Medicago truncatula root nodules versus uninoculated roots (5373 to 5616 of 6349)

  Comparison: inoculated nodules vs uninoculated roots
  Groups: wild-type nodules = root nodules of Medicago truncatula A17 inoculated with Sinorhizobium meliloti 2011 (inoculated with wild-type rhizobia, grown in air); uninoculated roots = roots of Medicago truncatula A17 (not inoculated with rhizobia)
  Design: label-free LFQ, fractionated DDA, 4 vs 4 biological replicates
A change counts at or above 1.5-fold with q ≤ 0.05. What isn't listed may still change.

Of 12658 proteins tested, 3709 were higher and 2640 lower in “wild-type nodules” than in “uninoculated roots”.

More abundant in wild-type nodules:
id	accession	name	organism	fold	q
MTR_8g091910	G7LBA5	60S ribosomal L6-like protein	Medicago truncatula	1.7×	0.007
11414269	G7JQ42	Monothiol glutaredoxin-S16 protein	Medicago truncatula	1.7×	0.01
11427177	G7L617	Cyclin delta-3, putative	Medicago truncatula	1.7×	0.003
MTR_8g038990	G7LG09	DNA-directed RNA polymerase subunit	Medicago truncatula	1.7×	0.001
11419198	G7JLW6	Defective in exine formation protein	Medicago truncatula	1.7×	0.002
25493883	A0A072USH1	DnaJ heat shock family protein, putative	Medicago truncatula	1.7×	0.01
G7IIZ7	G7IIZ7	NLI interacting factor-like phosphatase	Medicago truncatula	1.7×	0.01
G7I9Z6	G7I9Z6	Calcium-dependent lipid-binding (CaLB domain) family protein	Medicago truncatula	1.7×	0.02
11425772	G7L1R5	Alpha/beta fold hydrolase	Medicago truncatula	1.7×	0.001
11420866	G7I6E7	Peptidyl-prolyl cis-trans isomerase	Medicago truncatula	1.7×	0.004
A0A072V9N1	A0A072V9N1	Nuclear/nucleolar GTPase 2	Medicago truncatula	1.7×	0.005
11418356	G7KNU8	Histone deacetylation protein Rxt3	Medicago truncatula	1.7×	0.004
11436648	G7K8P9	Microtubule associated protein, MAP65/ASE1 family protein	Medicago truncatula	1.7×	0.0005
11444833	G7J1I8	Tornado protein	Medicago truncatula	1.7×	0.01
G7LDC1	G7LDC1	Coiled-coil vesicle tethering protein, putative	Medicago truncatula	1.7×	0.002
A0A072UJ61	A0A072UJ61	Replication factor C subunit 1	Medicago truncatula	1.7×	0.002
11425541	G7L8C6	COP1-interacting-like protein	Medicago truncatula	1.7×	0.02
G7KHG8	G7KHG8	BTB/POZ/MATH-domain protein	Medicago truncatula	1.7×	0.03
11432967	G7L626	Protein YIPF	Medicago truncatula	1.7×	0.01
MTR_8g037345	A0A072TZX4	Chromatin remodeling complex subunit	Medicago truncatula	1.7×	0.0008
G7IMQ8	G7IMQ8	Rab5-interacting family protein	Medicago truncatula	1.7×	0.02
G7IDI6	G7IDI6	Nuclear pore complex protein NUP1-like	Medicago truncatula	1.7×	0.004
G7KG56	G7KG56	Nonsense-mediated mRNA decay protein	Medicago truncatula	1.7×	0.04
11406323	G7JZJ1	Putative selenoprotein, Rdx type	Medicago truncatula	1.7×	0.009
A0A072VAZ6	A0A072VAZ6	Protein translocase subunit SecA	Medicago truncatula	1.7×	0.003
G8A2C3	G8A2C3	Two-component response regulator	Medicago truncatula	1.7×	0.04
G7L1R0	G7L1R0	Interactor of constitutive active ROPs-like protein	Medicago truncatula	1.7×	0.002
G7KQL9	G7KQL9	ABC-type cobalt transport system, ATPase component	Medicago truncatula	1.7×	0.002
G7K2I6	G7K2I6	Peptidyl-prolyl cis-trans isomerase-like protein	Medicago truncatula	1.7×	0.0003
11434754	G7L2R8	DnaJ heat shock amino-terminal domain protein	Medicago truncatula	1.7×	0.003
ID:35973190	ID:35973190	Putative DNA/RNA helicase	Sinorhizobium meliloti	1.7×	0.02
25482134	A0A072VPS4	tRNA wybutosine-synthesizing-like protein	Medicago truncatula	1.7×	0.001
MTR_5g017070	G7K6L8	DNA polymerase	Medicago truncatula	1.7×	0.004
11432293	G7J5Q0	Seven transmembrane domain protein	Medicago truncatula	1.7×	0.03
11410313	G7J8R7	Eukaryotic aspartyl protease family protein	Medicago truncatula	1.7×	0.008
11435382	G7K1U1	CCAAT-binding factor	Medicago truncatula	1.7×	0.007
11428948	A0A0C3Y601	Duplicated homeodomain protein	Medicago truncatula	1.7×	0.001
11438607	G7KZG7	Casein kinase I-like protein	Medicago truncatula	1.7×	0.007
11419393	G7IYF2	Putative regulator of nonsense-mediated decay, UPF3	Medicago truncatula	1.7×	0.02
11437065	G7K3F1	Citrate synthase	Medicago truncatula	1.7×	0.006
11442657	G7LFT5	Nucleosome/chromatin assembly factor group protein, putative	Medicago truncatula	1.7×	0.01
11422619	G7L8T7	BZIP transcription factor	Medicago truncatula	1.7×	0.03
11416343	B7FH65	Uncharacterized protein	Medicago truncatula	1.7×	0.02
G7LD29	G7LD29	Protein transporter Sec61 subunit alpha-like protein	Medicago truncatula	1.7×	0.0007
25483041	A0A072VSS1	Beta-1,2-N-acetylglucosaminyltransferase II	Medicago truncatula	1.7×	0.002
11428820	G7JB10	TPX2 (Targeting protein for Xklp2) family protein	Medicago truncatula	1.7×	0.01
11422605	G7JB70	Anthranilate synthase alpha 1	Medicago truncatula	1.7×	0.05
A0A072UDA5	A0A072UDA5	NAD-dependent isocitrate dehydrogenase	Medicago truncatula	1.7×	0.002
11435209	G7K7P5	Putative nucleotide-binding alpha-beta plait domain-containing protein	Medicago truncatula	1.7×	0.0002
11423352	G7JB38	Nucleotide/sugar transporter family protein	Medicago truncatula	1.7×	0.02
11437317	G7JN28	Putative selenoprotein, Rdx type	Medicago truncatula	1.7×	0.004
G7IFN5	G7IFN5	E3 ubiquitin-protein ligase RF298-like protein, putative	Medicago truncatula	1.7×	0.005
11408201	B7FK44	Eukaryotic translation initiation factor 3 subunit F	Medicago truncatula	1.7×	0.001
11431017	G7ID95	Nucleolar complex-like protein	Medicago truncatula	1.7×	0.007
11444462	G7KMW0	DnaJ heat shock amino-terminal domain protein	Medicago truncatula	1.7×	0.007
A9YWR4	A9YWR4	DNA-binding protein, putative	Medicago truncatula	1.7×	0.003
25493974	A0A072UR54	DNA helicase	Medicago truncatula	1.7×	0.002
A0A072V236	A0A072V236	GRAS family transcription factor	Medicago truncatula	1.7×	0.002
25488811	A0A072UV09	Putative xyloglucan 6-xylosyltransferase	Medicago truncatula	1.7×	0.01
25489146	A0A072UWT2	DEK carboxy-terminal domain protein	Medicago truncatula	1.7×	0.004
11412433	G7JTN1	60S ribosomal L35-like protein	Medicago truncatula	1.7×	0.0003
MTR_8g069400	G7LJC4	Nucleotide-diphospho-sugar transferase family protein	Medicago truncatula	1.7×	0.03
G7IR44	G7IR44	ARF GTPase activator	Medicago truncatula	1.7×	0.0008
11433081	Q2HUC0	Protein MAK16 homolog	Medicago truncatula	1.7×	0.009
11416103	G7JXV9	1-acyl-sn-glycerol-3-phosphate acyltransferase	Medicago truncatula	1.7×	0.003
11424821	G7KCB0	Cellulose synthase-like protein	Medicago truncatula	1.7×	0.02
G7INS2	G7INS2	Plant poly(A)+ RNA export protein	Medicago truncatula	1.7×	0.0006
MTR_0249s0070	A0A072TFF6	Putative transcription regulator A20-like family	Medicago truncatula	1.6×	0.02
11444208	G7K3N6	CDPK adapter protein, putative	Medicago truncatula	1.6×	0.01
MTR_8g446850	A0A072TP85	UDP-glcnac-adolichol phosphate glcnac-1-P-transferase	Medicago truncatula	1.6×	0.01
11438689	G7LC42	Mediator of RNA polymerase II transcription subunit 4	Medicago truncatula	1.6×	0.005
11439115	G7IV46	DNA primase	Medicago truncatula	1.6×	0.006
11421212	G7I787	Triacylglycerol lipase, putative	Medicago truncatula	1.6×	0.0005
25491878	A0A072UK27	Putative transcription factor interactor and regulator CCHC(Zn) family	Medicago truncatula	1.6×	0.001
25491374	A0A072UG88	Aspartate aminotransferase	Medicago truncatula	1.6×	0.005
A0A072U2E0	A0A072U2E0	Phosphoribulokinase/uridine kinase family protein	Medicago truncatula	1.6×	0.001
11413709	G7LDE8	Pigment defective 320 protein, putative	Medicago truncatula	1.6×	0.02
MTR_8g070490	G7LJD1	RNA recognition motif (RRM) containing protein	Medicago truncatula	1.6×	7e-05
MTR_8g103240	G7L878	Cyclin-dependent kinase	Medicago truncatula	1.6×	0.007
11415768	G7LE71	Putative tetratricopeptide-like helical domain-containing protein	Medicago truncatula	1.6×	0.001
MTR_5g430710	A0A072UD49	Starch synthase	Medicago truncatula	1.6×	0.03
11422996	G7L217	Putative K domain-containing protein	Medicago truncatula	1.6×	0.0005
11415778	G7ZXN7	Cytochrome P450 family protein	Medicago truncatula	1.6×	0.009
MTR_7g084400	A0A072UCC3	Substrate carrier family protein	Medicago truncatula	1.6×	0.004
MTR_0004s0480	A0A072TKA2	LUC7 amino-terminal protein	Medicago truncatula	1.6×	0.01
11424303	G7I7V7	DEAD-box helicase family protein	Medicago truncatula	1.6×	0.04
11430654	G7IS28	Import inner membrane translocase subunit TIM22	Medicago truncatula	1.6×	0.02
11419223	G7I5V8	Eukaryotic translation initiation factor 3 subunit C	Medicago truncatula	1.6×	0.003
MTR_1g035040	G7IA25	Transmembrane protein, putative	Medicago truncatula	1.6×	0.002
G7IJ02	G7IJ02	Emsy amine-terminus (ENT)/plant tudor-like domain protein	Medicago truncatula	1.6×	0.02
11442071	G7K0S3	30S ribosomal protein S9P	Medicago truncatula	1.6×	0.003
11415666	G7I853	Cyclin H, putative	Medicago truncatula	1.6×	0.002
25493437	G8A1U6	Glycosyltransferase	Medicago truncatula	1.6×	0.01
25494533	A0A072UNS2	Allyl alcohol dehydrogenase-like protein	Medicago truncatula	1.6×	0.02
11445287	G7LGA0	Sulfotransferase	Medicago truncatula	1.6×	0.04
A2Q5Q7	A2Q5Q7	Not CCR4-Not complex component, N-terminal	Medicago truncatula	1.6×	0.0008
11420828	G7I684	ER membrane protein complex subunit 3	Medicago truncatula	1.6×	0.002
11435692	G7KV94	C2H2 type zf-met: zinc-finger protein	Medicago truncatula	1.6×	0.007
25502059	A0A072U5E3	PPR containing plant-like protein	Medicago truncatula	1.6×	0.004
G7K0S5	G7K0S5	Nucleotidyltransferase	Medicago truncatula	1.6×	0.0004
11443338	G7KWU8	Heat shock cognate 70 kDa protein	Medicago truncatula	1.6×	0.0001
25491287	A0A072US02	Putative ribonuclease P	Medicago truncatula	1.6×	0.02
25489760	A0A072V159	Putative LIM-domain binding protein/SEUSS	Medicago truncatula	1.6×	0.01
25490550	A0A072UW35	Polyamine oxidase-like protein	Medicago truncatula	1.6×	0.03
25499508	A0A072U3F9	7,8-dihydroneopterin aldolase	Medicago truncatula	1.6×	0.001
11436803	G7KER5	DNA-directed RNA polymerase subunit	Medicago truncatula	1.6×	0.004
G7KKB8	G7KKB8	OPT family oligopeptide transporter	Medicago truncatula	1.6×	0.02
G7LAD8	G7LAD8	Phosphoglycerate/bisphosphoglycerate mutase family protein	Medicago truncatula	1.6×	0.02
25487136	A0A072V8X6	Chalcone-flavonone isomerase family protein	Medicago truncatula	1.6×	0.02
CYP716A12	Q2MJ20	Beta-amyrin 28-monooxygenase	Medicago truncatula	1.6×	0.003
25485783	A0A072VL49	DNA-directed RNA polymerase II subunit Rpb7-like protein	Medicago truncatula	1.6×	0.0007
25483594	A0A072VJK6	TRAF-type zinc finger protein	Medicago truncatula	1.6×	0.007
25498292	I3SA95	ER lumen protein-retaining receptor	Medicago truncatula	1.6×	0.02
11440414	G7JGQ2	WRKY family transcription factor	Medicago truncatula	1.6×	0.008
25499641	A0A072U5R5	Eukaryotic translation initiation factor 3 subunit D	Medicago truncatula	1.6×	0.0009
11420003	G7IKZ4	Evolutionarily carboxy-terminal region protein	Medicago truncatula	1.6×	0.004
25484197	A0A072VKY1	Multidrug resistance protein ABC transporter family protein	Medicago truncatula	1.6×	0.001
A0A072VKY7	A0A072VKY7	Putative transcription factor C2H2 family	Medicago truncatula	1.6×	0.001
11445916	G7JDV5	Protein disulfide-isomerase 5-3	Medicago truncatula	1.6×	0.0004
11411511	G7KRQ4	EF hand calcium-binding family protein	Medicago truncatula	1.6×	0.02
11424024	G7JTA3	Protein transporter Sec61 subunit gamma-like protein	Medicago truncatula	1.6×	0.006
11406297	B7FHR0	60S ribosomal L4-like protein	Medicago truncatula	1.6×	0.002

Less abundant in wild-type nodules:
gene_or_accession	accession	description	fold	q
25494002	A0A072US66	Putative aminoacyltransferase, E1 ubiquitin-activating enzyme	1.7×	0.0006
11438247	G7IGY9	FAD/NAD(P)-binding oxidoreductase family protein	1.7×	0.002
25485150	A0A072VQ81	3-oxoacyl-(Acyl carrier) synthase II	1.7×	0.0002
25499790	A0A072TWB2	Putative small GTPase superfamily, P-loop containing nucleoside triphosphate hydrolase	1.7×	0.003
11440161	B7FF18	ARO1-like protein 2	1.7×	0.0006
MTR_4g051130	G7JG05	Multifunctional fusion protein	1.7×	0.0008
11431881	G7L1R3	Pyruvate kinase	1.7×	0.0005
11423972	G7LJ01	Acetyltransferase component of pyruvate dehydrogenase complex	1.7×	0.0007
11416797	G7JUT4	GRAS family transcription factor	1.7×	0.01
MTR_7g109980	G7KTP9	Dihydroorotate dehydrogenase, putative	1.7×	0.03
11427294	G7I876	Enoyl-CoA hydratase/isomerase	1.7×	0.007
11407356	G7K2K7	Putative major facilitator, sugar transporter, major facilitator superfamily	1.7×	0.002
11410369	G7L7Z2	Cyclic phosphodiesterase-like protein	1.7×	0.009
11437019	G7L593	UDP-glucosyltransferase family protein	1.7×	0.0003
11445082	A2Q296	General substrate transporter	1.7×	0.01
25482457	A0A072VQV6	Eukaryotic aspartyl protease family protein	1.7×	0.0002
25484795	A0A072VYY2	Receptor-like kinase in in flowers protein	1.7×	0.002
G7JB35	G7JB35	DEAD-box ATP-dependent RNA helicase-like protein	1.7×	0.001
11425201	G7KVE1	Actin-97	1.7×	0.0007
MTR_4g129920	A0A072US11	Cytosolic purine 5-nucleotidase	1.7×	0.005
11445843	A2Q573	Transmembrane protein, putative	1.7×	0.004
G7JGV7	G7JGV7	Glycerol kinase-like protein	1.7×	0.001
B7FKV5	B7FKV5	Putative vesicle-associated membrane-protein-associated protein	1.7×	0.0004
11434537	G7JC72	Transmembrane amino acid transporter family protein	1.7×	0.02
11443524	G7IXL5	Acyl-peptide hydrolase-like protein	1.7×	0.002
G7LGN0	G7LGN0	Drug resistance transporter-like ABC domain protein	1.7×	0.0003
G7L7F0	G7L7F0	Phosphotransferase	1.7×	0.0002
11407912	G7IZR4	Molybdopterin synthase catalytic subunit	1.7×	0.03
MTR_4g061130	G7JRI4	Mitogen-activated protein kinase	1.7×	0.0004
11440573	G7JPX6	Hsp20/alpha crystallin family protein	1.7×	0.04
MTR_5g079860	G7KBR0	23S rRNA m2A2503 methyltransferase	1.7×	0.02
B7FK31	B7FK31	UDP-glucose 4-epimerase	1.7×	0.006
A0A072VCV1	A0A072VCV1	Phototropin-2 protein	1.7×	0.05
aoc	Q711Q9	Allene oxide cyclase	1.7×	0.0006
G7IEZ9	G7IEZ9	Chalcone-flavonone isomerase family protein	1.7×	0.003
11432759	Q2HTV7	Major sperm protein	1.7×	0.002
11445793	G7JTB1	Monoglyceride lipase-like protein	1.7×	0.001
11434769	G7II20	Late embryogenesis abundant protein	1.7×	0.01
25491494	A0A072UHP4	Uncharacterized protein	1.7×	0.003
G7J568	G7J568	Divalent cation tolerance protein, CutA1 family protein	1.7×	0.001
A0A072U346	A0A072U346	Drug resistance transporter-like ABC domain protein	1.7×	0.04
11418485	G7KUF1	Exo-polyalpha-D-galacturonosidase-like protein	1.7×	0.007
25492254	A0A072UKA3	Bifunctional nitrilase/nitrile hydratase NIT4B	1.7×	0.002
25501633	I3SMR6	Putative inorganic diphosphatase	1.7×	0.006
25499965	A0A072U170	Subtilisin-like serine protease	1.7×	0.003
11407630	G7IBQ9	Isopenicillin N epimerase-like protein	1.7×	0.002
11429960	G7KD30	Eukaryotic aspartyl protease family protein	1.7×	0.05
11407895	G7K5F8	HXXXD-type acyl-transferase family protein	1.7×	0.02
25496981	A0A072UMX7	Leucine-rich receptor-like kinase family protein	1.7×	0.003
25499655	A0A072U461	Uncharacterized protein	1.7×	0.01
25502572	A0A072TRX3	Diacylglycerol kinase	1.7×	0.03
MTR_1g094620	A0A072VPC5	Transmembrane amino acid transporter family protein	1.7×	0.002
25495545	A0A072U6F9	Glycoside hydrolase family 81 protein	1.7×	0.0004
11420882	G7J567	14-3-3-like protein B	1.7×	0.0009
25499268	A0A072U2J4	ENTH/VHS/GAT family protein	1.7×	0.005
11430649	G7L0Q2	Phosphatidate phosphatase LPIN3-like protein	1.7×	0.003
11424764	G7JEF1	Putative H(+)-transporting two-sector ATPase	1.7×	0.0003
G7JBL9	G7JBL9	2-oxoisovalerate dehydrogenase E1 component, alpha subunit	1.7×	0.003
A0A072TU58	A0A072TU58	Glutamyl-tRNA(Gln) amidotransferase subunit A-like protein	1.7×	0.006
25492064	A0A072UUQ2	Photosystem II biogenesis protein	1.7×	0.006
G7J8S4	G7J8S4	Cystatin domain-containing protein	1.7×	0.01
11426878	G7KSI7	Vacuolar proton pump subunit B	1.7×	0.003
11411139	G7KFK8	Peroxidase	1.7×	0.01
11446584	G7JRY2	Putative primosome PriB/single-strand DNA-binding protein	1.7×	0.02
11406420	G7IP83	Calcium-binding protein	1.7×	0.0002
11408151	G7L6L0	Mitogen-activated protein kinase	1.7×	0.001
25501761	A0A072TT57	Nuclear transport factor 2	1.7×	0.002
11410601	G7KE38	Acyl-CoA thioesterase, putative	1.7×	0.04
25500609	A0A072TYD5	Heavy metal transporter MTP1	1.7×	0.02
G7LHN4	G7LHN4	Sulfotransferase	1.7×	0.04
11433134	G7JWW6	Alpha-1,4-glucan-protein synthase	1.7×	0.0006
A0A072VYL4	A0A072VYL4	Pectin acetylesterase	1.7×	0.008
G7LHY5	G7LHY5	Serine/threonine-protein phosphatase	1.7×	0.0001
25499456	G7ZUV5	Peroxiredoxin	1.7×	0.001
G7I9K3	G7I9K3	Carboxypeptidase	1.7×	0.001
25499283	A0A072U4A6	Glutathione gamma-glutamylcysteinyltransferase 1	1.7×	0.007
11415571	G7JYY3	Armadillo repeat only protein	1.7×	0.001
25502459	I3SN78	Peptide-methionine (R)-S-oxide reductase	1.7×	0.01
25499808	I3SE71	NADP-dependent alkenal double bond reductase	1.7×	0.0003
A0A072ULP4	A0A072ULP4	Glycoside hydrolase family 1 protein	1.7×	0.05
11441984	G7IHW5	23S rRNA (Uracil-5)-methyltransferase RumA	1.7×	0.007
25491171	A0A072URM9	Archaeal/vacuolar-type H+-ATPase subunit A	1.7×	0.0001
25501667	A0A072TST6	Catalytic/pyridoxal phosphate-binding protein	1.7×	0.002
MTR_7g069610	G7KSC2	BAG family molecular chaperone regulator	1.7×	0.01
A0A072TLU8	A0A072TLU8	Actin-related protein 2/3 complex subunit 5	1.7×	0.03
11414291	G7I763	Putative orotate phosphoribosyltransferase, Orotidine-5-phosphate decarboxylase	1.7×	0.005
11438790	G7JRN8	Cinnamyl-alcohol dehydrogenase-like protein	1.7×	0.002
11416966	B7FHV0	Phenylcoumaran benzylic ether reductase-like protein Fi1	1.7×	0.003
11418012	G7J302	LysM domain GPI-anchored protein	1.7×	0.05
11426650	G7K0V0	Putative ribose-phosphate diphosphokinase	1.7×	0.0009
11407181	A2Q5G2	Putative small monomeric GTPase	1.7×	0.0003
A0A072UES5	A0A072UES5	S-acyltransferase	1.7×	0.01
A0A072TL09	A0A072TL09	Plant acid phosphatase	1.7×	0.04
G7J420	G7J420	Putative xylulokinase	1.7×	0.007
A0A072TZF3	A0A072TZF3	Peptide deformylase	1.7×	0.02
MTR_4g083330	G7JHK7	Pyruvate kinase	1.7×	0.0006
G7JHC1	G7JHC1	Allergenic isoflavone reductase-like protein Bet protein	1.7×	0.01
MTR_5g096420	B7FN44	Calcineurin B-like protein	1.7×	0.0006
MTR_7g073680	D8L5E3	Thioredoxin	1.7×	0.0006
11438799	G7JFD3	Clathrin assembly plant-like protein, putative	1.7×	0.0006
G7JWN1	G7JWN1	Amino acid kinase family protein	1.7×	0.009
MTR_2g085210	G7IRA7	Ubiquitin ligase cop1, putative	1.7×	0.02
MTR_5g080880	G7K1Y7	Glycoprotein family protein	1.7×	0.004
G7LHZ3	G7LHZ3	Acyl-activating enzyme 17, peroxisomal protein, putative	1.7×	0.0008
11407266	G7IZJ7	Biogenesis of lysosome-related organelles complex-1 protein	1.7×	0.01
G7ITW6	G7ITW6	L-ascorbate oxidase-like protein	1.7×	0.01
25489619	A0A072V1A6	Cysteine proteinase superfamily protein	1.7×	0.009
25483218	B7FGG9	Acyl-CoA N-acyltransferase (NAT) family protein	1.7×	0.004
25499560	G8A1A9	Serine/threonine-protein phosphatase	1.7×	0.001
25495206	A0A072U5F9	Putative transcription factor C2H2 family	1.7×	0.04
11440261	G7JVC7	MAPK kinase substrate protein	1.7×	0.02
25493972	A0A072V208	Pleckstrin-like (PH) and lipid-binding START domain protein	1.7×	0.001
11439564	G7JI10	Glycoside hydrolase family 1 protein	1.7×	0.02
11413367	G7JV45	Costars family protein abracl protein	1.7×	0.02
25479657	A0A072TJ20	Succinate dehydrogenase [ubiquinone] iron-sulfur subunit, mitochondrial	1.7×	0.003
25498742	A0A072U057	LIMR family protein	1.7×	0.004
11415756	G7LBF8	Glutathione peroxidase	1.7×	0.001
11428999	G7LJJ4	Homotetrameric cytidine deaminase	1.7×	0.02
MTR_4g082910	G7JHG5	Carboxy-terminal region remorin	1.7×	0.04
G7KAF6	G7KAF6	Phospho-2-dehydro-3-deoxyheptonate aldolase	1.7×	0.002
MTR_4g082940	G7JHG8	Purple acid phosphatase	1.7×	0.007
25491331	A0A072UHV5	3-isopropylmalate dehydratase, small subunit	1.7×	0.001